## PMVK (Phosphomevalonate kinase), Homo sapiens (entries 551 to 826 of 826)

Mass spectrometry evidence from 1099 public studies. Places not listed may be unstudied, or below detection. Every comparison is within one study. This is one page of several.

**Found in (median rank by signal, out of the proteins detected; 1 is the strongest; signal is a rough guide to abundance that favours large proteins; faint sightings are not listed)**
- brainstem organoids: no. 2000 of 3000 (1 study)
- EBC-1 cells: no. 3100 of 7100 (1 study)
- bronchial epithelial cells: no. 2500 of 4600 (2 studies, 2300 to 2700)
- Expi293F cells: no. 2200 of 3400 (1 study)
- NCI-H838 cells: no. 2100 of 3100 (1 study)
- LS174T cells: no. 2600 of 4700 (2 studies, 2000 to 3100)
- bone marrow stromal stem cells: no. 2300 of 3700 (1 study)
- LN-229 cells: no. 2000 of 2900 (1 study)
- kidney organoids: no. 2300 of 3800 (2 studies, 2100 to 2500)
- B cells: no. 2600 of 4900 (2 studies, 1300 to 3900)
- cardiac microtissue: no. 2200 of 3300 (1 study)
- HBEC3-KT cells: no. 2600 of 4600 (1 study)
- colon submucosa/wall: no. 2100 of 3000 (1 study)
- hepatocyte-like cells: no. 2200 of 3300 (1 study)
- SW480 and SW620 cells: no. 2300 of 3700 (1 study)
- lung microvascular endothelial cells: no. 2600 of 4600 (1 study)
- pancreatic stellate cells: no. 2500 of 4200 (1 study)
- pancreatic neuroendocrine neoplasm: no. 3200 of 7000 (1 study)
- WPMY-1 cells: no. 2100 of 3100 (1 study)
- HaCaT cells (Homo sapiens with Human alphaherpesvirus 1): no. 2900 of 5800 (1 study)
- SQ20B cells: no. 2200 of 3200 (1 study)
- HFFF-TERT fibroblasts: no. 3200 of 6900 (2 studies, 2200 to 4300)
- iPSC-derived cardiomyocyte differentiation culture: no. 2600 of 4400 (1 study)
- hematopoietic stem cells: no. 2300 of 3500 (1 study)
- MAST109 cells: no. 3700 of 8700 (1 study)
- HFFF-TERT fibroblasts (Homo sapiens with Vaccinia virus): no. 3300 of 6900 (2 studies, 2300 to 4300)
- craniopharyngioma: no. 2400 of 3600 (1 study)
- D283 Med cells: no. 3900 of 9600 (1 study)
- stem cell-derived cerebral organoids: no. 3000 of 5600 (1 study)
- CCRF-CEM cells: no. 2400 of 3600 (1 study)
- SW48 cells: no. 2300 of 3400 (1 study)
- macrophages: no. 2500 of 3900 (1 study)
- acute myeloid leukemia cells: no. 2600 of 4300 (1 study)
- OCI-Ly1 cells: no. 3600 of 7900 (1 study)
- tumor: no. 3200 of 6200 (1 study)
- MEL202 R625G-DEG cells: no. 3600 of 7900 (1 study)
- ALL-SIL cells: no. 2300 of 3300 (1 study)
- colon mucosa: no. 2700 of 4600 (2 studies, 2300 to 3100)
- valve interstitial cells: no. 3500 of 7600 (1 study)
- olfactory mucosa: no. 2300 of 3300 (1 study)
- MCF7 and T47D cells: no. 3500 of 7400 (1 study)
- HepG2 cells: no. 3200 of 6200 (17 studies, middle half 2300 to 3400)
- T-REx-293 cells: no. 3400 of 7100 (2 studies, 2800 to 4000)
- OVCAR-8 cells: no. 3300 of 6300 (2 studies, 2300 to 4200)
- SW1990 cells: no. 3400 of 7000 (1 study)
- HMC3 cells: no. 3700 of 8100 (2 studies, 2800 to 4500)
- soleus muscle: no. 2500 of 3600 (1 study)
- chronic lymphocytic leukemia cells: no. 2600 of 4000 (2 studies, 2400 to 2800)
- choroid plexus organoids: no. 3300 of 6300 (1 study)
- retinal pigment epithelium: no. 3500 of 7100 (1 study)
- peripheral blood AML blasts: no. 3100 of 5500 (1 study)
- aortic smooth muscle cells: no. 3000 of 5300 (1 study)
- KCNR cells: no. 3900 of 8700 (1 study)
- HCT116 cells: no. 3300 of 6100 (20 studies, middle half 2600 to 3700)
- colon cancer cells: no. 3300 of 6100 (1 study)
- fibroblasts: no. 3400 of 6800 (5 studies, 1700 to 4500)
- bronchial epithelial cells (Homo sapiens with Severe acute respiratory syndrome-related coronavirus): no. 3100 of 5400 (1 study)
- naive pluripotent stem cells: no. 2800 of 4300 (1 study)
- HCCLM3 cells: no. 3300 of 5800 (1 study)
- PNT1A cells: no. 3100 of 5300 (1 study)
- MUTZ-3 cells: no. 2800 of 4200 (1 study)
- MRC-5 cells: no. 3300 of 5900 (1 study)
- JHOC-5 cells: no. 3500 of 6900 (2 studies, 2900 to 4200)
- THP-1 macrophages (Homo sapiens with Vaccinia virus): no. 3600 of 7200 (1 study)
- right atrial appendage: no. 2700 of 3900 (1 study)
- MRC-5 cells (Homo sapiens with Simian adenovirus Y25 with Severe acute respiratory syndrome coronavirus 2): no. 3300 of 5900 (1 study)
- Hep3B2.1-7 cells: no. 3500 of 6600 (1 study)
- cultured breast cell line: no. 3600 of 6900 (1 study)
- SNU-423 cells: no. 3600 of 6600 (1 study)
- urothelial cells: no. 3800 of 7500 (1 study)
- testis: no. 3300 of 5700 (1 study)
- HCT-15 cells: no. 3400 of 5900 (2 studies, 2900 to 3800)
- liver sinusoidal endothelial cells: no. 3700 of 6800 (1 study)
- NALM-6 cells: no. 4000 of 8100 (1 study)
- EGI-1 cells: no. 3400 of 5800 (1 study)
- Flp-In T-REx 293 cells: no. 4100 of 8300 (1 study)
- nasal epithelium ALI culture: no. 3000 of 4300 (1 study)
- DKFZ-BT40 cells: no. 3400 of 5600 (1 study)
- T2 cells: no. 3100 of 4700 (1 study)
- ERα-CALUX cells: no. 3100 of 4700 (1 study)
- synovial membrane: no. 3800 of 7000 (1 study)
- SNU-C5 cells (Homo sapiens with Escherichia coli): no. 4400 of 9100 (1 study)
- Mast97 cells: no. 4300 of 8700 (1 study)
- urothelial cells (Homo sapiens with BK polyomavirus): no. 4000 of 7500 (1 study)
- SNU-C5 cells: no. 4100 of 8000 (1 study)
- bronchial epithelial cells (Homo sapiens with Severe acute respiratory syndrome coronavirus 2): no. 3400 of 5400 (1 study)
- fibroblasts (Homo sapiens with Murine respirovirus): no. 4000 of 7300 (1 study)
- BT40 cells: no. 3200 of 4600 (1 study)
- kidney tubulointerstitium: no. 3900 of 6800 (1 study)
- tumor pericytes: no. 3500 of 5600 (1 study)
- K029A cells: no. 3900 of 6600 (1 study)
- fibroblasts (Homo sapiens with human cytomegalovirus): no. 3900 of 6600 (1 study)
- astrocytes (Homo sapiens with Severe acute respiratory syndrome coronavirus 2): no. 3600 of 5600 (1 study)
- blood neutrophils: no. 3400 of 5000 (1 study)
- HFF-1 cells (Homo sapiens with Human betaherpesvirus 5): no. 3500 of 5100 (1 study)
- HFFF-TERT fibroblasts (Homo sapiens with human cytomegalovirus): no. 3700 of 5800 (1 study)
- hepatic stellate cells: no. 3900 of 6400 (1 study)
- mesangial cells: no. 4100 of 6800 (1 study)
- proximal tubular epithelial cells: no. 4000 of 6400 (1 study)
- HFFF-TERT fibroblasts (Homo sapiens with Human betaherpesvirus 5): no. 4300 of 7000 (2 studies, 3500 to 5000)
- astrocytes (Homo sapiens with Human immunodeficiency virus 1 with Severe acute respiratory syndrome coronavirus 2): no. 3800 of 5600 (1 study)
- SU.86.86 cells: no. 4600 of 7900 (1 study)
- NCI-H292 cells: no. 4000 of 6000 (1 study)
- renal proximal tubular epithelial cells: no. 4500 of 7500 (1 study)
- renal proximal tubular epithelial cells (Homo sapiens with BK polyomavirus): no. 4500 of 7500 (1 study)
- KYSE-270 cells: no. 5400 of 8300 (1 study)

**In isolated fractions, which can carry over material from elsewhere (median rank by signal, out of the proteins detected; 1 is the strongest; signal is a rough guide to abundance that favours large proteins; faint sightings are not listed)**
- angular gyrus, sarkosyl-insoluble fraction: no. 540 of 7500 (1 study)
- kidney tubulointerstitium, extracellular matrix-enriched fraction: no. 350 of 1500 (1 study)
- frontal cortex, sarkosyl-insoluble fraction: no. 430 of 2100 (1 study)
- NCI-H358 cells in decellularized lung scaffold, extracellular matrix extract (Homo sapiens with Rattus norvegicus): no. 520 of 3000 (1 study)
- KE-37 cells, centrosomes: no. 590 of 3000 (1 study)
- fetal cortex cerebroids, soluble ECM fraction: no. 620 of 2800 (1 study)
- neuroblastoma xenograft, plasma membrane: no. 810 of 4400 (1 study)
- iPSC-derived cortical neurons, insoluble fraction: no. 700 of 3200 (1 study)
- MM.1S cells, cell surface: no. 670 of 2900 (1 study)
- seminal plasma, extracellular vesicles: no. 600 of 2200 (1 study)
- HEK293F cells, cytoplasm: no. 1000 of 5700 (1 study)
- Jurkat cells, extracellular vesicles: no. 910 of 4600 (1 study)
- spinal cord, synaptoneurosomes: no. 1100 of 5500 (1 study)
- BEAS-2B cells, cytoplasm: no. 950 of 3800 (1 study)
- brain white matter, myelin: no. 1100 of 4600 (1 study)
- naive pluripotent stem cells, chromatin: no. 1200 of 5600 (1 study)
- HEK293T cells, REEP5-positive ER membrane vesicles: no. 1000 of 3700 (1 study)
- LAPC-4 cells, extracellular vesicles: no. 1300 of 5600 (1 study)
- IMR-90 cells, soluble fraction: no. 1600 of 7100 (1 study)
- engineered vascular tissue, ECM-enriched extract (guanidine): no. 1700 of 7800 (1 study)
- cerebral cortex, microvessels: no. 1600 of 6100 (1 study)
- IMR-90 cells, insoluble fraction: no. 1800 of 7300 (1 study)
- engineered vascular tissue, soluble extract: no. 2100 of 8100 (1 study)

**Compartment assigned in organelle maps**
- cytosol: U2OS cells, Flp-In 293 cells, HEK293 cells, SGBS adipocytes, SGBS preadipocytes, iNeurons, iPSC-CMs, A549 cells

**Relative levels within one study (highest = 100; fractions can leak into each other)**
- prostate cancer cell lines 100, haematopoietic and lymphoid cancer cell lines 73, breast cancer cell lines 68, autonomic ganglia cancer cell lines 67, down to upper aerodigestive tract cancer cell lines 37
- T47D cells 100, HCC1419 cells 61, HCC1143 cells 55, BT-20 cells 52, down to SUM149PT cells 39
- HCC1599 cells 100, HCC2157 cells 90, MDA-MB-453 cells 80, BT-549 cells 71, down to MDA-MB-231 cells 47
- cortical neurons 100, neural progenitor cells 53, induced pluripotent stem cells 26
- hepatocytes 100, Kupffer cells 29, liver sinusoidal endothelial cells 15, hepatic stellate cells 13
- HT-29 cells 100, induced pluripotent stem cells 68, RKO cells 45
- SD-1 cells 100, SKM-1 cells 98, PL-21 cells 86, U-937 cells 68, down to NB4 cells 22
- SH-4 cells 100, G-361 cells 56, A375 cells 48, SK-MEL-3 cells 38, down to RPMI-7951 cells 32
- MN-60 cells 100, CCRF-SB cells 94, COG-LL-356h cells 91, TALL-104 cells 78, down to SUP-B15 cells 47
- TT cells 100, COR-L24 cells 35, SU.86.86 cells 13, KYSE-270 cells 7
- SK-N-AS cells 100, Jurkat cells 86, HEK293T cells 66, CAL-33 cells 40
- HEK293T cells 100, RPE1 cells 96, U2OS cells 60, HCT116 cells 44
- HLE cells 100, HLF cells 87, PLC/PRF/5 cells 64, HuH-1 cells 62, down to Hep3B cells 34
- NCI-H2030 cells 100, BLM cells 98, NCI-H1975 cells 76, Jurkat cells 68, down to K562 cells 26
- HPAC cells 100, PANC-1 cells 98, MIA PaCa-2 cells 63, AsPC-1 cells 58, down to Panc 10.05 cells 24
- NCI-H1437 cells culture medium 100, NCI-H1975 cells culture medium 65, NCI-H23 cells culture medium 30
- IGROV1 cells 100, CaOV3 cells 88, A2780 cells 72, NIH:OVCAR-3 cells 66, down to JHOC-5 cells 35
- fractions of neural stem cells: cytosol 100, whole 83, nucleus 20
- MOLM-16 cells 100, NOMO-1 cells 67, K562 cells 35
- fractions of HEK293T cells: REEP5-positive ER membrane vesicles 100, whole 34, microsomes 32
- fractions of MDA-MB-231 cells: small extracellular vesicles 100, motile vesicles 69, blebbisomes 57, large extracellular vesicles 16

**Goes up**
- 22Rv1 prostate cancer cells vs benign RWPE-1 cells, both in MEM, in human 22Rv1 prostate cancer cells vs human RWPE-1 benign prostate epithelial cells: 2.5× (n=3)
- EBV infection (4 days) vs uninfected, in primary B cells isolated from human peripheral blood and cultured: 1.5× (n=3)
- EBV infection (7 days) vs uninfected, in primary B cells isolated from human peripheral blood and cultured: 1.6× (n=3)
- EBV infection (14 days) vs uninfected, in primary B cells isolated from human peripheral blood and cultured: 1.7× (n=3)
- EBV infection (28 days) vs uninfected, in primary B cells isolated from human peripheral blood and cultured: 1.8× (n=3)
- triple-negative breast tumor vs matched adjacent non-tumor tissue, in surgically resected breast tissue from patients with triple-negative breast cancer: 2.1× (n=9)
- BT-549 triple-negative breast cancer cells vs non-tumorigenic MCF-10A cells, in human BT-549 breast cancer cells vs human MCF-10A breast epithelial cells: 1.6× (n=9)
- SARS-CoV-2 infection (24 h) vs mock, in human Calu-3 cells: 1.6× (n=3)
- day 25 vs day 0 of differentiation, in human cerebral organoids derived from stem cells: 1.3× (n=4)
- day 43 vs day 0 of differentiation, in human cerebral organoids derived from stem cells: 1.4× (n=4)
- day 70 vs day 0 of differentiation, in human cerebral organoids derived from stem cells: 1.5× (n=4)
- day 120 vs day 0 of differentiation, in human cerebral organoids derived from stem cells: 1.6× (n=4)
- 96 h after BCR stimulation vs before stimulation, in primary chronic lymphocytic leukemia B cells from peripheral blood of patients, cultured ex vivo: 1.5× (n=6)
- neurons vs neural progenitor cells, in cortical neurons differentiated from human induced pluripotent stem cells vs neural progenitor cells differentiated from human induced pluripotent stem cells: 1.8× (n=6)
- cortical organoids (IDMA medium) vs undifferentiated iPSCs, in 10-week cortical organoids differentiated from human induced pluripotent stem cells vs human induced pluripotent stem cells (UCLiOO017-A-1 line): 3.4× (n=3)
- cortical organoids (BrainPhys medium) vs undifferentiated iPSCs, in 10-week cortical organoids differentiated from human induced pluripotent stem cells vs human induced pluripotent stem cells (UCLiOO017-A-1 line): 4.3× (n=3)
- rosiglitazone vs solvent control, in adipocytes differentiated in culture from stromal vascular fraction cells of human subcutaneous adipose tissue: 2× (n=7)
- heat shock vs control, in crude chromatin fraction of human HEK293 cells: 3.6× (n=3)
- heat shock followed by recovery vs control, in crude chromatin fraction of human HEK293 cells: 3× (n=3)
- Httex1 72Q vs Httex1 16Q, in urea-soluble insoluble fraction of human HEK293 cells transfected with huntingtin exon 1 constructs: 2.8× (n=3)
- Httex1 72Q-GFP vs GFP alone, in urea-soluble insoluble fraction of human HEK293 cells transfected with huntingtin exon 1 constructs: 3.7× (n=3)
- ATPAF1, ATPAF2 and FMC1 triple knockout vs wild type, in mitoplasts from human HEK293 cells: 1.8× (n=2)
- MLN4924 vs DMSO in cysteine-free medium, in human HEK293T cells: 1.5× (n=4)
- 25 µM mitragynine (24 h) vs DMSO vehicle, in human HT-29 colorectal adenocarcinoma cells: 2.8× (n=5)
- 50 µM mitragynine (24 h) vs DMSO vehicle, in human HT-29 colorectal adenocarcinoma cells: 2.6× (n=5)
- Ngn2-induced neurons (18 days) vs hiPSCs, in human hiPSC-derived Ngn2-induced neurons vs human hiPSCs: 2.6× (n=2)
- day 2 vs day 0 of neuronal differentiation, in H9 human embryonic stem cells differentiating into induced neurons by NGN2 induction: 1.6× (n=2)
- day 4 vs day 0 of neuronal differentiation, in H9 human embryonic stem cells differentiating into induced neurons by NGN2 induction: 2× (n=2)
- day 6 vs day 0 of neuronal differentiation, in H9 human embryonic stem cells differentiating into induced neurons by NGN2 induction: 2.1× (n=2)
- day 8 vs day 0 of neuronal differentiation, in H9 human embryonic stem cells differentiating into induced neurons by NGN2 induction: 2.5× (n=2); this study has 2 more such comparisons
- day 7 of neuronal induction vs undifferentiated iPSCs, in human iPSC-derived cells carrying doxycycline-inducible NGN2, cultured feeder-free: 3.6× (n=3)
- day 14 of neuronal induction vs undifferentiated iPSCs, in human iPSC-derived cells carrying doxycycline-inducible NGN2, cultured feeder-free: 4× (n=3)
- day 60 vs day 5 of maturation, wild type, in human iPSC-derived cardiomyocytes: 2.8× (n=3)
- day 60 vs day 5 of maturation, cTnC D65A mutant, in human iPSC-derived cardiomyocytes: 3.6× (n=3)
- day 10 of neuronal differentiation vs undifferentiated iPSCs, in human KOLF2.1J iPSCs differentiated into neurons in culture: 1.8× (n=5)
- day 14 of neuronal differentiation vs undifferentiated iPSCs, in human KOLF2.1J iPSCs differentiated into neurons in culture: 1.9× (n=5)
- day 21 of neuronal differentiation vs undifferentiated iPSCs, in human KOLF2.1J iPSCs differentiated into neurons in culture: 2.1× (n=5)
- day 28 of neuronal differentiation vs undifferentiated iPSCs, in human KOLF2.1J iPSCs differentiated into neurons in culture: 1.9× (n=5)
- day 3 vs day 0 of doxycycline-induced NGN3 differentiation, in human NGN3-inducible iPSC-derived neurons (NGN3m line) differentiated in culture: 1.8× (n=3)
- apical-out suspension culture vs Matrigel culture, both in differentiation medium for 6 days, in human jejunal enteroids derived from adult stem cells: 1.8× (n=4)
- day 34 vs day 22 of differentiation, in kidney organoids differentiated from human induced pluripotent stem cells: 1.5× (n=3)
- hepatocellular carcinoma vs intrahepatic cholangiocarcinoma on normal liver, in fresh-frozen tumour tissue from patients with liver or bile duct cancers: 2.7× (n=6)
- LNCaP prostate cancer cells vs benign RWPE-1 cells, both in MEM, in human LNCaP prostate cancer cells vs human RWPE-1 benign prostate epithelial cells: 1.8× (n=3)
- day 15 of differentiation vs day 0, wild type, in human LUHMES cells differentiated towards neurons in culture: 1.9× (n=3)
- STARD7 shRNA knockdown vs control shRNA, in human MCF7 breast cancer cells: 1.6× (n=3)
- cisplatin-resistant vs cisplatin-sensitive, in human MDA-MB-231 triple-negative breast cancer cells: 1.8× (n=3)
- formalin-fixed paraffin-embedded vs fresh frozen preservation, in WHO grade I meningioma tumour tissue from patients: 2.4× (n=8)
- IGF1 supplementation vs none, day 7 of differentiation, in primary human myotubes differentiated in culture from skeletal muscle myoblasts in serum-free medium: 1.5× (n=4)
- day 10 vs day 1 of differentiation, without IGF1, in primary human myotubes differentiated in culture from skeletal muscle myoblasts in serum-free medium: 1.5× (n=4)
- day 10 vs day 1 of differentiation, with IGF1, in primary human myotubes differentiated in culture from skeletal muscle myoblasts in serum-free medium: 1.9× (n=4)
- wheldone (1 µM, 24 h) vs DMSO, in human OV231 ovarian cancer cells: 1.6× (n=3)
- acinar cell carcinoma vs normal, in formalin-fixed paraffin-embedded pancreas tissue from people: 2.4× (n=9)
- pancreatoblastoma vs normal, in formalin-fixed paraffin-embedded pancreas tissue from people: 2.6× (n=9)
- pancreatic ductal adenocarcinoma vs normal, in formalin-fixed paraffin-embedded pancreas tissue from people: 1.9× (n=9)
- ZNF217 knockout vs wild type, in human RC-K8 lymphoma cell clones: 1.4× (n=4)
- STAU1 knockdown vs control, in human RD embryonal rhabdomyosarcoma cells: 2.4× (n=3)
- day 8 vs day 0 of neuronal induction, 2D culture, in human ReNcell neural stem cells differentiated into neurons: 2× (n=2)
- day 18 vs day 0 of neuronal induction, 2D culture, in human ReNcell neural stem cells differentiated into neurons: 2.5× (n=2)
- day 8 vs day 0 of neuronal induction, 3D culture, in human ReNcell neural stem cells differentiated into neurons: 1.7× (n=2)
- day 18 vs day 0 of neuronal induction, 3D culture, in human ReNcell neural stem cells differentiated into neurons: 2× (n=2)
- 4 days vs 0 min of differentiation, in human pluripotent stem cells differentiating into cerebral organoids: 1.3× (n=4)
- 8 days vs 0 min of differentiation, in human pluripotent stem cells differentiating into cerebral organoids: 1.5× (n=4)

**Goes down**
- 3D culture vs 2D adherent culture, control shGFP cells, in human A673 Ewing sarcoma cells: 1.3× (n=3)
- HIV-1 and SARS-CoV-2 co-infection vs mock, in primary human brain astrocytes cultured from healthy cortical tissue: 1.4× (n=3)
- c9+FTLD-TDP vs healthy control, in brain tissue from human donors: 1.7× (n=10)
- SARS-CoV infection vs mock, both vehicle-treated, in primary normal human bronchial epithelial cells (NHBE) grown in culture: 1.6× (n=6)
- SARS-CoV-2 infection vs mock, both vehicle-treated, in primary normal human bronchial epithelial cells (NHBE) grown in culture: 2× (n=6)
- active eosinophilic esophagitis vs controls without active disease, in esophageal biopsies from people: 1.8× (n=15)
- NAA30 knockout vs wild type, in human HAP1 cells: 8.4× (n=4)
- NAA35 knockout vs wild type, in human HAP1 cells: 5.1× (n=4)
- NAA38 knockout vs wild type, in human HAP1 cells: 3.8× (n=4)
- day 7 vs day 0 of differentiation, in human imBMEP-A immortalized bone marrow erythroid progenitor cells: 3.6× (n=8)
- induced hepatocytes vs iPSCs, both control, in induced hepatocytes differentiated from human iPSCs in culture vs human induced pluripotent stem cells: quantified only in iPSC control (n=5)
- iPSC 201B7 vs parental dermal fibroblasts, in human induced pluripotent stem cells 201B7 vs human dermal fibroblasts HDF1388 in culture: 2.9× (n=3)
- day 7 of differentiation vs day 0 iPSCs, in human Ff-I01 iPSCs differentiated into hepatocyte-like cells in 2D culture: 1.6× (n=3)
- day 9 of differentiation vs day 0 iPSCs, in human Ff-I01 iPSCs differentiated into hepatocyte-like cells in 2D culture: 2× (n=3)
- day 11 of differentiation vs day 0 iPSCs, in human Ff-I01 iPSCs differentiated into hepatocyte-like cells in 2D culture: 2.5× (n=3)
- day 13 of differentiation vs day 0 iPSCs, in human Ff-I01 iPSCs differentiated into hepatocyte-like cells in 2D culture: 2.5× (n=3)
- day 17 of differentiation vs day 0 iPSCs, in human Ff-I01 iPSCs differentiated into hepatocyte-like cells in 2D culture: 2.9× (n=2)
- heat shock (0 h recovery) vs mock shock, in NP-40-soluble proteins of human K562 cells: 1.4× (n=3)
- heat shock (1 h recovery) vs mock shock, in NP-40-soluble proteins of human K562 cells: 1.4× (n=3)
- heat shock (2 h recovery) vs mock shock, in NP-40-soluble proteins of human K562 cells: 1.4× (n=3)
- lymphocyte-rich hepatocellular carcinoma vs adjacent normal tissue, in formalin-fixed paraffin-embedded liver tissue from patients with hepatocellular carcinoma: 2.7× (n=13)
- tamoxifen-resistant (TAMR) vs parental, both serum-starved and unstimulated, in human MCF7 breast cancer cells: 1.8× (n=3)
- palbociclib (7 days) vs DMSO, in serum-containing medium, in human MDA-MB-231 breast cancer cells: 1.4× (n=2)
- palbociclib (7 days) vs DMSO, serum-free medium for the last 24 h, in human MDA-MB-231 breast cancer cells: 1.3× (n=3)
- palbociclib (7 days) vs DMSO, in serum-free culture medium of human MDA-MB-231 breast cancer cells: 1.4× (n=3)
- 100 nM crenolanib vs DMSO control, in extracellular vesicles secreted by human MOLM-14 acute myeloid leukemia cells: 1.6× (n=3)
- 10 nM crenolanib plus 50 nM HPI-1 vs DMSO control, in extracellular vesicles secreted by human MOLM-14 acute myeloid leukemia cells: 1.6× (n=3)
- M1 polarization (LPS + IFN-gamma) vs M2 polarization (IL-4 + IL-13), in in vitro polarized macrophages derived from blood monocytes of healthy donors: 1.8× (n=3)
- CAF-induced MDSC vs immature dendritic cells, in monocyte-derived myeloid cells from healthy human blood donors: 1.6× (n=3)
- 500 nM brequinar (7 days) vs DMSO, in human PaTu-8902 pancreatic cancer cells: 1.6× (n=3)
- 5 uM brequinar (7 days) vs DMSO, in human PaTu-8902 pancreatic cancer cells: 1.5× (n=3)
- differentiation for 10 days vs undifferentiated, wild type, in human SH-SY5Y neuroblastoma cells: 1.6× (n=3)
- 2 days after wounding vs 1 day after wounding, in full-thickness skin biopsies from leg wounds of healthy older adults: 2.1× (n=14)
- 7 days after wounding vs 1 day after wounding, in full-thickness skin biopsies from leg wounds of healthy older adults: 1.6× (n=14)
- 500 nM decitabine vs untreated, in human SKOV3-IP1 ovarian cancer cells: 1.8× (n=3)
- FB23-2 (8 µM, 24 h) vs DMSO, in patient-derived SU-DIPGXIII diffuse midline glioma cells: 2.2× (n=3)
- PMA-differentiated M0 macrophages vs undifferentiated THP-1 monocytes, in PMA-differentiated human THP-1 macrophages vs human THP-1 cells: 1.9× (n=3)

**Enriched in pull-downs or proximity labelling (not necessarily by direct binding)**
- FLAG-AK2 pull-down vs empty vector pull-down, both SDA crosslinked in cells, in anti-FLAG pull-downs from human 293 cells transfected with FLAG-AK2 vs anti-FLAG pull-downs from human 293 cells transfected with empty vector: 2.8× (n=3)
- APEX2-ULK1 vs APEX2 alone, both with FIP200 siRNA, in APEX2 proximity-labelling streptavidin pull-downs from human HEK293 Flp-In T-REx cells: 2.4× (n=3)
- endocytosed biotinylated capture vs control capture, hypoxia, in streptavidin pull-downs from human U87MG glioma cells: 4.3× (n=3)

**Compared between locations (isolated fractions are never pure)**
- nucleus vs cytosol, resting cells, in Homo sapiens CD4+ T cells: 3.7× lower (n=3)
- membrane/organelle fraction vs cytosol, resting cells, in Homo sapiens CD4+ T cells: 2.8× lower (n=3)
- FOXJ1-positive vs FOXJ1-negative epithelium, in laser-microdissected epithelial cells from human fallopian tube lesions and high-grade serous carcinoma: 1.9× lower (n=25)
- nuclear fraction vs cytoplasmic fraction, in Homo sapiens HEK293F cells: 13× lower (n=4)
- hepatic stellate cells vs hepatocytes, in Homo sapiens: 7.5× lower (n=3)
- HepG2 cells vs PH5CH hepatocytes, in Homo sapiens: 1.5× lower (n=3)
- HLE cells vs PH5CH hepatocytes, in Homo sapiens: 1.9× higher (n=3)
- HT-29 cells vs iPSCs, in Homo sapiens: 1.5× higher (n=3)
- neurites vs somata, wild-type ZNF804A, in Homo sapiens iPSC-derived cortical neurons: 1.8× higher (n=5)
- liver sinusoidal endothelial cells vs hepatocytes, in Homo sapiens: 6.6× lower (n=3)
- nucleus vs whole cell input, in human neural stem cells: 3.5× lower (n=4)
- nucleus vs cytosol, in human neural stem cells: 4.9× lower (n=4)
- ductal organoids vs exocrine tissue, in Homo sapiens: 2.3× higher (n=2)
- islets vs exocrine tissue, non-pregnant, in Homo sapiens: 1.9× higher (n=6)
- PC3 vs 22RV1 cells, both vehicle controls in full medium, in Homo sapiens: 2.3× lower (n=2)
- RKO cells vs iPSCs, in Homo sapiens: 1.5× lower (n=3)
- white matter vs cortex in control brain, in laser-microdissected formalin-fixed post-mortem human brain tissue: 2× higher (n=3)

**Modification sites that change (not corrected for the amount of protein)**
- S20 phosphorylation (Q15126): 18 nM carfilzomib (24 h) vs DMSO, in human MM.1S multiple myeloma cells: 12× higher (n=3)
- T65 phosphorylation (Q15126): CRP-XL (10 µg/ml, 5 min) vs resting, in washed blood platelets from healthy adult volunteers: 32× higher (n=5)
- Y68 phosphotyrosine (Q15126): BTK L528W vs wild-type BTK, both DMSO-treated, in human TMD8 lymphoma cells expressing BTK: 2.1× lower (n=2)
- Y68 phosphotyrosine (Q15126): pirtobrutinib vs DMSO in wild-type BTK cells, in human TMD8 lymphoma cells expressing BTK: 1.8× lower (n=2)
- Y68 phosphotyrosine (Q15126): pirtobrutinib vs DMSO in BTK L528W cells, in human TMD8 lymphoma cells expressing BTK: 1.5× lower (n=3)